APOA4 (Apolipoprotein A-IV), Sus scrofa

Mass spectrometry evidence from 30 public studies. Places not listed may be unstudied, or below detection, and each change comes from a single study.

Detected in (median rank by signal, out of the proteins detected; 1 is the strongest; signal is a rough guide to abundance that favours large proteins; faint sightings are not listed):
* blood plasma	rank 54 of 1000 (1 study)
* jejunum	rank 73 of 1300 (1 study)
* cerebrospinal fluid	rank 110 of 740 (1 study)
* skeletal muscle	rank 210 of 2100 (3 studies, 180 to 1000)
* right atrium	rank 390 of 5200 (1 study)
* blood serum	rank 100 of 320 (1 study)
* jejunum	rank 330 of 3500 (1 study)
* heart	rank 240 of 1700 (1 study)
* jejunum (Sus scrofa domesticus with Porcine epidemic diarrhea virus)	rank 220 of 1300 (1 study)
* skeletal muscle (thigh)	rank 280 of 1700 (1 study)
* skeletal muscle (upper arm)	rank 290 of 1600 (1 study)
* duodenum	rank 470 of 3500 (1 study)
* left ventricle	rank 580 of 5000 (1 study)
* right ventricle	rank 590 of 5000 (1 study)
* left atrium	rank 650 of 5200 (1 study)
* granulosa cells	rank 810 of 4300 (1 study)
* breast	rank 580 of 2200 (1 study)
* heart left ventricle	rank 650 of 2400 (2 studies, 530 to 760)
* lung lower lobe	rank 860 of 3200 (1 study)
* lung upper lobe	rank 910 of 2900 (1 study)
* lung	rank 880 of 2800 (2 studies, 120 to 1600)
* liver	rank 1100 of 3700 (2 studies, 1000 to 1100)
* longissimus dorsi muscle	rank 1200 of 5100 (1 study)
* pituitary gland	rank 1600 of 6400 (1 study)
* pancreas	rank 1900 of 6500 (2 studies, 340 to 3400)
* ileum	rank 1400 of 3300 (1 study)
* lung	rank 1800 of 4200 (2 studies, 320 to 3300)
* endometrium	rank 2300 of 5100 (1 study)
* stomach pylorus	rank 1900 of 3000 (1 study)

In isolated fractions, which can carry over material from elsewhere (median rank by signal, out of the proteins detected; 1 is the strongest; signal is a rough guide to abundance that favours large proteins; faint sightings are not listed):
* blood serum, depleted of abundant proteins	rank 36 of 390 (1 study)
* seminal plasma, extracellular vesicles	rank 80 of 1200 (1 study)
* blood plasma, depleted of abundant proteins	rank 130 of 1100 (1 study)
* small intestine, decellularized extracellular matrix	rank 210 of 730 (1 study)

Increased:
* postnatal day 3 vs adult — liver microsomes of Göttingen minipigs — 3.1× (n=4)
* postnatal day 1 vs adult — liver microsomes of Göttingen minipigs — 4.3× (n=4)
* gestational day 108 vs adult — liver microsomes of Göttingen minipigs — 3.8× (n=4)

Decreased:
* PEDV infection vs uninfected control — jejunum of 7-day-old piglets — 3× (n=7)
* Duchenne muscular dystrophy model (DMD exon 52 deletion) vs wild type — skeletal muscle (tibialis cranialis) of 3.5-month-old pigs — 2.2× (n=3)

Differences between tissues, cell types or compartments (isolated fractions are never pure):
* jejunum vs proximal colon — gastrointestinal mucus of adult pig — 1.7× higher (n=3)